Mturn, Maturin in Mus musculus [Q8CGA4]

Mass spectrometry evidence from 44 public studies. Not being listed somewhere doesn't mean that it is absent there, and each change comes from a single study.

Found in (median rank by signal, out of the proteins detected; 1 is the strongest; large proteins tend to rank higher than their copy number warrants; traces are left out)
dorsal root ganglion	rank 3300 of 8800 (2 studies, 3100 to 3400)
hippocampus	rank 2900 of 6600 (8 studies, middle half 2400 to 4100)
embryonic cerebral cortex	rank 2900 of 6200 (2 studies, 2800 to 3000)
sciatic nerve	rank 3000 of 6700 (4 studies, 2200 to 3800)
retina	rank 3300 of 7700 (1 study)
striatum	rank 3400 of 6100 (2 studies, 2900 to 4000)
brain	rank 3500 of 5900 (8 studies, middle half 3000 to 4100)
neural retina	rank 3700 of 6200 (2 studies, 2900 to 4500)
cerebral cortex	rank 4000 of 6900 (4 studies, 2500 to 4700)
neocortex	rank 3500 of 5100 (1 study)
brown adipose tissue	rank 3900 of 6000 (2 studies, 3800 to 4000)
cortical neurons	rank 4500 of 7300 (2 studies, 3100 to 5800)
prefrontal cortex	rank 4200 of 6300 (2 studies, 4100 to 4400)
kidney	rank 4600 of 7300 (2 studies, 4100 to 5200)
embryo head	rank 4800 of 7400 (1 study)
lung	rank 5500 of 8500 (2 studies, 5400 to 5500)
thalamus	rank 5600 of 8800 (1 study)

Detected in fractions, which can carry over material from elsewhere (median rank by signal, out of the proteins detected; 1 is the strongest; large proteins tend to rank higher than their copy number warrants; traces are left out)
cortical neuron neurites, neurites	rank 1000 of 4500 (1 study)
cortical neuron soma, soma	rank 1200 of 5800 (1 study)

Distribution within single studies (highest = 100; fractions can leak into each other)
sciatic nerve 100, dorsal root ganglion 55, dorsal spinal cord 18

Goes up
kidney of adult male C57Bl6 mice | 30% caloric restriction vs ad libitum feeding, both with vehicle | quantified only in restriction + vehicle (n=5)
neocortex lysate of CD-1 mice | E15.5 vs E14 | 2.4-fold (n=3)

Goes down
brain of C57BL/6J mice | 4 weeks vs 1 week of age | 3.1-fold (n=9)
CD8+ T cells from wild-type mice | CD3/CD28 stimulation for 48 h vs not stimulated, Foxk1 knockout | quantified only in KO unstimulated (n=4)

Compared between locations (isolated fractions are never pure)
Mus musculus | dorsal spinal cord vs dorsal root ganglia | 3.1-fold lower (n=6)
Mus musculus nuclear extract | kidney vs liver, ZT7 | 25-fold higher (n=3)